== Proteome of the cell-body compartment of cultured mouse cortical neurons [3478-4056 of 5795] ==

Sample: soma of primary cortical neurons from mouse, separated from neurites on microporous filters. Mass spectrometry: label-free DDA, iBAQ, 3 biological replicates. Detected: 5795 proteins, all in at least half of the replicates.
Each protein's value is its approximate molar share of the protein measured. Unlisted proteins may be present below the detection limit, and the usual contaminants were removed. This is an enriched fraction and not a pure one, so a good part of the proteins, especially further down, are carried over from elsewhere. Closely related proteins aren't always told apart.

Rank	Gene	Abundance (ppm)	Seen in
3478	Fam171b	17	3/3
3479	Grid1	17	3/3
3480	Rsrc2	17	3/3
3481	Yars2	17	3/3
3482	Tmem214	17	3/3
3483	Elfn2	17	3/3
3484	Glmn	17	3/3
3485	Gamt	17	3/3
3486	Dhps	17	3/3
3487	Eci2	17	3/3
3488	Thoc3	17	3/3
3489	Gspt2	17	3/3
3490	Rgs17	17	3/3
3491	Ndufv3	17	3/3
3492	Rims4	17	3/3
3493	Trappc8	17	3/3
3494	Tanc2	17	3/3
3495	Gpc1	17	3/3
3496	Ptcd2	17	3/3
3497	Snx5	17	3/3
3498	Sqle	17	3/3
3499	Nabp2/Nabp1	17	3/3
3500	Anapc2	17	3/3
3501	Flrt3	17	3/3
3502	Rexo2	17	3/3
3503	Samd4b	16	3/3
3504	Sema4a	16	3/3
3505	Ttc5	16	3/3
3506	Vps39	16	3/3
3507	Cfap418	16	3/3
3508	Hycc2	16	3/3
3509	Tmem222	16	3/3
3510	Mpzl1	16	3/3
3511	Magi1	16	3/3
3512	Rgs4	16	3/3
3513	Gigyf2	16	3/3
3514	Rprd1b	16	3/3
3515	Bcr	16	3/3
3516	Ppig	16	3/3
3517	Stat3	16	3/3
3518	GOLGA7B	16	3/3
3519	Podxl2	16	3/3
3520	Niban2	16	3/3
3521	Lemd3	16	3/3
3522	Usp39	16	3/3
3523	Nckipsd	16	3/3
3524	Sipa1l1	16	3/3
3525	Cdc26	16	2/3
3526	Smad1	16	3/3
3527	Mmut	16	3/3
3528	Nck1	16	3/3
3529	Adcy1	16	3/3
3530	Dis3l2	16	3/3
3531	Rnf121	16	3/3
3532	Vangl2	16	3/3
3533	Abcb8	16	3/3
3534	Retreg3	16	3/3
3535	Sh3kbp1	16	3/3
3536	Pdk2	16	3/3
3537	Hook1	16	3/3
3538	Sec16a	16	3/3
3539	Sec63	16	3/3
3540	Apeh	16	3/3
3541	Elp4	16	3/3
3542	Memo1	16	3/3
3543	Raph1	16	3/3
3544	Hnrnpdl	16	3/3
3545	Cadm1	16	3/3
3546	Ddrgk1	16	3/3
3547	Gramd1a	16	3/3
3548	Mios	16	3/3
3549	Stim1	16	3/3
3550	Med25	16	3/3
3551	Stk11	16	3/3
3552	Cog7	16	3/3
3553	Kcnip4	16	3/3
3554	Rgs7bp	16	3/3
3555	Ass1	16	3/3
3556	Ufsp2	16	3/3
3557	Mindy2	16	3/3
3558	Ankh	16	3/3
3559	Dhx36	16	3/3
3560	Ubl5	16	2/3
3561	Tk2	16	3/3
3562	Usp22	16	3/3
3563	Tdg	16	3/3
3564	Tsc22d2	16	3/3
3565	Ctsf	16	3/3
3566	Cnot11	16	3/3
3567	Ctps2	16	3/3
3568	Gmppa	16	3/3
3569	Gfpt1	16	3/3
3570	Sbds	16	3/3
3571	Vipas39	16	3/3
3572	Ctu2	16	3/3
3573	Ube2j1	16	3/3
3574	Rapgef1	16	3/3
3575	Sorbs1	16	3/3
3576	Nup37	16	3/3
3577	Tpd52l1	16	3/3
3578	Mpp1	16	3/3
3579	Meak7	16	3/3
3580	Btbd8	16	3/3
3581	Ptn	15	3/3
3582	Ddx23	15	3/3
3583	Kiaa0319l	15	3/3
3584	Npdc1	15	3/3
3585	Agpat5	15	3/3
3586	Tnfaip8l1	15	3/3
3587	Nup160	15	3/3
3588	Palmd	15	3/3
3589	Srpra	15	3/3
3590	Arhgdib	15	3/3
3591	Hsd17b8	15	3/3
3592	Myh11	15	3/3
3593	Sybu	15	3/3
3594	Ccdc124	15	3/3
3595	Arfgef2	15	3/3
3596	Acap2	15	3/3
3597	Ryr2	15	3/3
3598	Mink1	15	3/3
3599	Aaas	15	3/3
3600	B4galnt1	15	3/3
3601	Tmem165	15	3/3
3602	Txnrd2	15	3/3
3603	Brinp2	15	3/3
3604	Tor1a	15	3/3
3605	Ccdc177	15	3/3
3606	Edc3	15	3/3
3607	Scn3b	15	3/3
3608	Pofut2	15	3/3
3609	Fn3krp	15	3/3
3610	Mpped1	15	3/3
3611	Anapc4	15	3/3
3612	Usp48	15	3/3
3613	Pou3f3/Pou3f4/Pou3f2/…	15	3/3
3614	Slc30a1	15	3/3
3615	Zc3hc1	15	3/3
3616	Usp24	15	3/3
3617	Snx17	15	3/3
3618	Arhgap39	15	3/3
3619	Atraid	15	3/3
3620	Gprasp1	15	3/3
3621	Pde4b	15	3/3
3622	Psd2	15	3/3
3623	Rnaset2b/Rnaset2a	15	3/3
3624	Braf	15	3/3
3625	Mrps12	15	3/3
3626	Rttn	15	3/3
3627	Mtif2	15	3/3
3628	Cdc42ep4	15	3/3
3629	Amz2	15	3/3
3630	Blvrb	15	3/3
3631	Pacs2	15	3/3
3632	Cst3	15	3/3
3633	Srsf9	15	3/3
3634	Tecpr2	15	3/3
3635	Adam11	15	3/3
3636	Lmf2	15	3/3
3637	Fads3	15	3/3
3638	Arfgap3	15	3/3
3639	Spire1	15	3/3
3640	Magi2	15	3/3
3641	Exosc2	15	3/3
3642	Rsl1d1	15	3/3
3643	Dnaja4	15	3/3
3644	Cdk9	14	3/3
3645	Ppat	14	3/3
3646	Sord	14	3/3
3647	Maea	14	3/3
3648	Sh2b1	14	3/3
3649	Shroom2	14	3/3
3650	Cstf2	14	3/3
3651	Htatsf1	14	3/3
3652	Hcn1	14	3/3
3653	Trappc13	14	3/3
3654	Dut	14	3/3
3655	Cdc34	14	3/3
3656	Dnajc16	14	3/3
3657	Psmd10	14	3/3
3658	Doc2a	14	3/3
3659	Stxbp6	14	3/3
3660	Get1	14	3/3
3661	Wdr12	14	3/3
3662	Efl1	14	3/3
3663	Fhip2a	14	3/3
3664	Eif4e2	14	3/3
3665	Urm1	14	3/3
3666	Polr2b	14	3/3
3667	Commd2	14	3/3
3668	Atxn2	14	3/3
3669	Chrm3	14	3/3
3670	Lrrn1	14	3/3
3671	Actl6a	14	3/3
3672	Tmsb15l	14	3/3
3673	Fbxw11	14	3/3
3674	Washc5	14	3/3
3675	Git2	14	3/3
3676	Prex1	14	3/3
3677	Rmnd5a	14	3/3
3678	Bace1	14	3/3
3679	Atf2	14	3/3
3680	Tbc1d19	14	3/3
3681	Cacng2	14	3/3
3682	Sgpp1	14	3/3
3683	Slc12a2	14	3/3
3684	C1ql3	14	3/3
3685	D430041D05Rik	14	3/3
3686	Kit	14	3/3
3687	Homer2	14	3/3
3688	Gclc	14	3/3
3689	Cmtr1	14	3/3
3690	Lgi2	14	3/3
3691	Magee1	14	3/3
3692	Txndc16	14	3/3
3693	Sema4f	14	3/3
3694	Qrsl1	14	3/3
3695	Nop10	14	2/3
3696	Gpt2	14	3/3
3697	Dguok	14	3/3
3698	Arhgap23	14	3/3
3699	Nudt3	14	2/3
3700	Rrp1	14	3/3
3701	Rabgap1l	14	3/3
3702	Nup54	14	3/3
3703	Alg9	14	3/3
3704	Ptbp3	14	3/3
3705	Paox	14	3/3
3706	Tenm4	14	3/3
3707	Psmg2	14	3/3
3708	Fbxo42	14	3/3
3709	Gtdc1	14	3/3
3710	Rasa3	14	3/3
3711	Akap1	14	3/3
3712	Cyld	14	3/3
3713	Hdac4	14	3/3
3714	Tmem9	14	2/3
3715	Nup43	14	3/3
3716	Sez6l	14	3/3
3717	Ermp1	14	3/3
3718	Hmg20a	13	3/3
3719	Becn1	13	3/3
3720	Rbm4b/Rbm4	13	3/3
3721	Ugcg	13	3/3
3722	Gm56451	13	2/3
3723	Dst	13	3/3
3724	Eps8	13	3/3
3725	Ggps1	13	3/3
3726	Iqcb1	13	3/3
3727	Zer1	13	3/3
3728	Hdac1	13	3/3
3729	5730455P16Rik	13	3/3
3730	Nol9	13	3/3
3731	Smyd3	13	3/3
3732	Cad	13	3/3
3733	Elmo1	13	3/3
3734	Gale	13	3/3
3735	Fam124a	13	3/3
3736	Coil	13	3/3
3737	Poldip3	13	3/3
3738	Lrrc4c	13	3/3
3739	Gdpgp1	13	3/3
3740	Galnt16	13	3/3
3741	Rap2c	13	3/3
3742	Mtmr1	13	3/3
3743	Htt	13	3/3
3744	Cdk2ap1/Cdk2ap2	13	3/3
3745	Map4k5	13	3/3
3746	Slc16a7	13	3/3
3747	Nlgn4l	13	3/3
3748	Ankrd34a	13	3/3
3749	Hectd3	13	3/3
3750	Mycbp2	13	3/3
3751	Taok2	13	3/3
3752	Tgfbrap1	13	3/3
3753	Carmil3	13	3/3
3754	Pih1d1	13	3/3
3755	Osbpl10	13	3/3
3756	Vps8	13	3/3
3757	Mapk9	13	3/3
3758	Lysmd2	13	3/3
3759	Creld2	13	3/3
3760	Ptpmt1	13	3/3
3761	Cacng7	13	3/3
3762	Slc22a23	13	3/3
3763	Ezr	13	3/3
3764	Cpeb4	13	3/3
3765	Syt3	13	3/3
3766	Ralbp1	13	3/3
3767	Csnk1d	13	3/3
3768	Dars2	13	3/3
3769	Ppp2r2c	13	3/3
3770	Rragb	13	3/3
3771	Rps6ka1	13	3/3
3772	Washc4	13	3/3
3773	Sgip1	13	3/3
3774	Thoc7	13	3/3
3775	Cnot10	13	3/3
3776	Sart1	13	3/3
3777	Bscl2	13	3/3
3778	Ada	13	3/3
3779	Pithd1	13	3/3
3780	Pcnp	13	3/3
3781	Rtl8c	13	3/3
3782	Nras	13	3/3
3783	Ppil3	13	3/3
3784	Map6d1	13	3/3
3785	Megf9	13	3/3
3786	Dock4	13	3/3
3787	Arid1a	13	3/3
3788	Tnks1bp1	13	3/3
3789	Brd8	13	3/3
3790	Surf1	13	3/3
3791	Rnf126	13	3/3
3792	Hars2	13	3/3
3793	Pknox2	13	3/3
3794	L2hgdh	13	3/3
3795	Prpf40b	13	3/3
3796	Pgs1	13	3/3
3797	Kdm1a	13	3/3
3798	Fbxo7	13	3/3
3799	Ei24	13	3/3
3800	Clip3	13	3/3
3801	Decr2	12	3/3
3802	Irf2bp1	12	3/3
3803	Coro2a	12	3/3
3804	Paqr9	12	3/3
3805	Timp2	12	3/3
3806	Pcdh10	12	3/3
3807	Mical3	12	3/3
3808	Hspa14	12	3/3
3809	Abl2	12	3/3
3810	Prpf3	12	3/3
3811	Mettl1	12	3/3
3812	Smpd4	12	3/3
3813	Ugdh	12	3/3
3814	Rell2	12	3/3
3815	Rnf130	12	3/3
3816	Smc1a	12	3/3
3817	Jakmip1	12	3/3
3818	Map2k7	12	3/3
3819	Lrfn5	12	3/3
3820	Poglut1	12	3/3
3821	Fam91a1	12	3/3
3822	Immt	12	3/3
3823	Lage3	12	3/3
3824	Chpf	12	3/3
3825	Rprd1a	12	3/3
3826	Dgkz	12	3/3
3827	Naa10	12	3/3
3828	Tsc2	12	3/3
3829	Mrpl33	12	3/3
3830	Kcnd3	12	3/3
3831	Sptb	12	3/3
3832	Synrg	12	3/3
3833	Plscr3	12	3/3
3834	Meis1/Meis2	12	3/3
3835	Nup153	12	3/3
3836	B4gat1	12	3/3
3837	Ndufaf4	12	3/3
3838	Vwa5a	12	3/3
3839	Apool	12	3/3
3840	Dyrk1a	12	3/3
3841	Shank1	12	3/3
3842	Slc9a1	12	3/3
3843	Ldb1	12	3/3
3844	Lmtk3	12	3/3
3845	Vamp1	12	2/3
3846	Golga3	12	3/3
3847	Cdc37l1	12	3/3
3848	Vezt	12	3/3
3849	Arl10	12	3/3
3850	Atrn	12	3/3
3851	Prp4k	12	3/3
3852	Pde4d	12	3/3
3853	Spg21	12	3/3
3854	Coq8b	12	3/3
3855	Rgs10	12	3/3
3856	Etnk1	12	3/3
3857	Nme3	12	3/3
3858	Nkiras2	12	3/3
3859	Lrch2	12	3/3
3860	Rp2	12	3/3
3861	Sptbn4	12	3/3
3862	Trmt10c	12	3/3
3863	Wipf3	12	3/3
3864	Cpne1	12	3/3
3865	Spats2l	12	3/3
3866	Lamp5	12	3/3
3867	Bag1	12	3/3
3868	Slc25a42	12	3/3
3869	Dock9	12	3/3
3870	Pcdh17	12	3/3
3871	Mast1	12	3/3
3872	Zmpste24	12	3/3
3873	Zfyve27	12	3/3
3874	Ppfia4	12	3/3
3875	Tfcp2	12	3/3
3876	Pik3c3	12	3/3
3877	Zfp334	12	3/3
3878	Surf6	12	3/3
3879	Sec23b	12	3/3
3880	Abcb9	12	3/3
3881	Snta1	12	3/3
3882	Rnf25	12	3/3
3883	Pgpep1	12	3/3
3884	Dtd2	12	3/3
3885	Uxs1	12	3/3
3886	Supv3l1	12	3/3
3887	Gpx1	12	3/3
3888	Adcyap1	12	2/3
3889	Aup1	12	3/3
3890	Pnpt1	12	3/3
3891	Chd3	12	3/3
3892	Atp1a2	12	3/3
3893	Ftsj1	12	3/3
3894	Lrrc4	12	2/3
3895	Smc3	12	3/3
3896	Cdk17	12	3/3
3897	Nectin2	12	3/3
3898	Agl	12	3/3
3899	Dag1	12	3/3
3900	Cnpy4	12	3/3
3901	Slc25a14	12	3/3
3902	Akap8	12	3/3
3903	Ankrd13d	12	3/3
3904	Ildr2	11	3/3
3905	Sdf4	11	3/3
3906	Nectin3	11	3/3
3907	Ptp4a1	11	3/3
3908	Scamp4	11	3/3
3909	Smarcd1	11	3/3
3910	Sike1	11	3/3
3911	Pdcl3	11	3/3
3912	Akap12	11	3/3
3913	Kif5a	11	3/3
3914	Ufl1	11	3/3
3915	Obscn	11	3/3
3916	Paqr4	11	3/3
3917	Phospho2	11	3/3
3918	Faim	11	3/3
3919	Cdk5r1	11	3/3
3920	Tmem240	11	3/3
3921	Ctc1	11	3/3
3922	Cldn12	11	3/3
3923	Eef1akmt2	11	3/3
3924	Gtf2f2	11	3/3
3925	Rab11fip1	11	3/3
3926	Tax1bp3	11	2/3
3927	Abhd17b	11	3/3
3928	Gabra2	11	3/3
3929	Dhx32	11	3/3
3930	Sec22a	11	3/3
3931	Myo1c	11	3/3
3932	Xkr4	11	3/3
3933	Fry	11	3/3
3934	Rhot2	11	3/3
3935	Cdk11b	11	3/3
3936	Caly	11	3/3
3937	Alg1	11	3/3
3938	Fmnl2	11	3/3
3939	Raf1	11	3/3
3940	Pxk	11	3/3
3941	Mtres1	11	3/3
3942	Herc1	11	3/3
3943	Ranbp2	11	3/3
3944	Arhgap5	11	3/3
3945	Abhd17a	11	3/3
3946	B2m	11	3/3
3947	Gtf2a1	11	2/3
3948	Fam89b	11	3/3
3949	Tbc1d17	11	3/3
3950	Ccm2	11	3/3
3951	Nubp2	11	3/3
3952	Slc27a3	11	3/3
3953	Dab2ip	11	3/3
3954	Gpr158	11	3/3
3955	Anapc1	11	3/3
3956	Dcc	11	3/3
3957	Rgs20	11	3/3
3958	Zfand5	11	3/3
3959	Pid1	11	3/3
3960	Txlna	11	3/3
3961	Larp6	11	3/3
3962	Kidins220	11	3/3
3963	Spast	11	3/3
3964	Amfr	11	3/3
3965	Hmbs	11	3/3
3966	Cept1	11	3/3
3967	Arih2	11	3/3
3968	Dab1	11	3/3
3969	Cit	11	3/3
3970	Nfyc	11	3/3
3971	Lmtk2	11	3/3
3972	Ctdnep1	11	3/3
3973	Dnajc2	11	3/3
3974	Zmym3	11	3/3
3975	Mri1	11	3/3
3976	Sco2	11	3/3
3977	Tmem163	11	3/3
3978	Cdc73	11	3/3
3979	Zyx	11	3/3
3980	Thoc5	11	3/3
3981	Foxred2	11	3/3
3982	Fbxw9	11	3/3
3983	Tmem63b	11	3/3
3984	Kiaa1549	11	3/3
3985	Dcaf8	11	3/3
3986	Nudt18	11	3/3
3987	Trip11	11	3/3
3988	Cisd3	11	3/3
3989	Camkk1	11	3/3
3990	Gbf1	11	3/3
3991	Sirt3	11	3/3
3992	Tor1b	11	3/3
3993	Ahsa2	11	3/3
3994	Nedd4l	11	3/3
3995	Ptpre	11	3/3
3996	Pak6	11	3/3
3997	Odr4	11	3/3
3998	Lrrc73	11	2/3
3999	Ip6k1	11	3/3
4000	Znf330	11	3/3
4001	Rpap3	11	3/3
4002	Gpr107	11	3/3
4003	Pabpn1	11	2/3
4004	Rtn4rl2	11	3/3
4005	Gpcpd1	11	3/3
4006	Ythdc1	11	3/3
4007	Ccdc91	11	3/3
4008	Ccdc134	10	3/3
4009	Igf2r	10	3/3
4010	Rasal2	10	3/3
4011	Prpf38b	10	3/3
4012	Pdcl	10	3/3
4013	Ddx21	10	3/3
4014	Cacng4	10	2/3
4015	Ppp1r16a	10	3/3
4016	Psmg4	10	3/3
4017	Ajm1	10	3/3
4018	Smug1	10	3/3
4019	Ano10	10	3/3
4020	Lpcat3	10	3/3
4021	Rbm5	10	3/3
4022	Wls	10	3/3
4023	Ppp1r12b	10	3/3
4024	Il1rapl1	10	3/3
4025	Slc29a2	10	2/3
4026	Mbp	10	3/3
4027	Pum1	10	3/3
4028	Lrrtm1	10	3/3
4029	Tpbg	10	3/3
4030	Ddx3y	10	3/3
4031	Ubr3	10	3/3
4032	Pds5b	10	3/3
4033	Actbl2	10	3/3
4034	Nlgn1	10	3/3
4035	Arl5a	10	3/3
4036	Cpped1	10	3/3
4037	Mterf2	10	3/3
4038	Bpnt1	10	3/3
4039	Zmat2	10	3/3
4040	Sdhaf2	10	3/3
4041	Mark4	10	3/3
4042	Gstm7/Gstm2	10	3/3
4043	Vip	10	3/3
4044	Micu2	9.9	3/3
4045	Rpia	9.9	2/3
4046	Pum2	9.9	3/3
4047	Cd276	9.9	3/3
4048	Rnf114	9.9	3/3
4049	Mapt	9.9	3/3
4050	Actg1	9.9	3/3
4051	Zw10	9.9	3/3
4052	Tomm40l	9.9	3/3
4053	Csnk1g1	9.8	3/3
4054	Senp8	9.8	3/3
4055	Ltn1	9.8	3/3
4056	Ntpcr	9.8	3/3